## Ozone versus room air in lungs of obese db/db mice, positive-mode metabolites

Female db/db mice lack a functional leptin receptor and become obese and diabetic. They breathed 2 ppm ozone or room air for 3 hours, and their lungs were collected 24 hours later after saline perfusion and profiled by untargeted metabolomics.

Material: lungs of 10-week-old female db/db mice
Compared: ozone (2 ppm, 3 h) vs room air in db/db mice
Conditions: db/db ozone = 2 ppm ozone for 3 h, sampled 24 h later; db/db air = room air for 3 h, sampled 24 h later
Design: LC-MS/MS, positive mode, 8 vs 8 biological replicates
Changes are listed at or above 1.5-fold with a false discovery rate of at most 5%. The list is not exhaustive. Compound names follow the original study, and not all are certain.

Of 98 compounds tested, 2 were higher and 1 lower in “db/db ozone” than in “db/db air”.

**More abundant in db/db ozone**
Glutathione; 2x, q=0.01
Citrulline; 1.9x, q=2e-07

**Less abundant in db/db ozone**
Stachydrine; 1.7x, q=0.01

Glutathione, the main cellular antioxidant, rises 2.0-fold, and citrulline, a by-product of nitric oxide synthesis, rises 1.9-fold. Stachydrine falls, and it is a betaine that comes from plant food.